Title: Aedes aegypti Cytochrome c oxidase subunit 2 (33307558)

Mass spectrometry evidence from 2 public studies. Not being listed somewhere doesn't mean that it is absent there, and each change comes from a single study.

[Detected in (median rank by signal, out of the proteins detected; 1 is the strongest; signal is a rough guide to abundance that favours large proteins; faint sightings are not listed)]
* Aag-2 cells (Aedes aegypti with Chikungunya virus); rank 240 of 1300 (1 study)
* Aag-2 cells; rank 290 of 1400 (1 study)
* embryo (Aedes aegypti with Wolbachia pipientis); rank 460 of 1000 (1 study)
* testis (Aedes aegypti with Wolbachia pipientis); rank 740 of 2400 (1 study)